**Bacteroides thetaiotaomicron recX (Regulatory protein RecX) [Q8A1D6]**

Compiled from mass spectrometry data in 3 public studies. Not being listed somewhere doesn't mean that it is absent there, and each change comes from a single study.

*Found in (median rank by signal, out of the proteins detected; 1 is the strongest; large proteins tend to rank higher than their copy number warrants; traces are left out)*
cultured cells	rank 850 of 1900 (2 studies, 550 to 1100)
cultured cells (Bacteroides thetaiotaomicron with Agathobacter rectalis)	rank 1300 of 2000 (1 study)

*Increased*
BT1221 (G6PDH) deletion vs wild type [whole cells of Bacteroides thetaiotaomicron VPI-5482]: 2.1× (n=6)
rokA (glucokinase) deletion vs wild type [whole cells of Bacteroides thetaiotaomicron VPI-5482]: 4.2× (n=5)
rokA deletion in ppGpp0 background vs ppGpp0 alone [whole cells of Bacteroides thetaiotaomicron VPI-5482]: 3.1× (n=6)

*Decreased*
egg-white protein vs glucose as sole carbon source [Bacteroides thetaiotaomicron VPI-5482 cultures in minimal medium]: 3× (n=3)
mucin vs glucose as sole carbon source [Bacteroides thetaiotaomicron VPI-5482 cultures in minimal medium]: 3.5× (n=3)
soy protein vs glucose as sole carbon source [Bacteroides thetaiotaomicron VPI-5482 cultures in minimal medium]: 2.6× (n=3)
yeast protein vs glucose as sole carbon source [Bacteroides thetaiotaomicron VPI-5482 cultures in minimal medium]: 4.1× (n=3)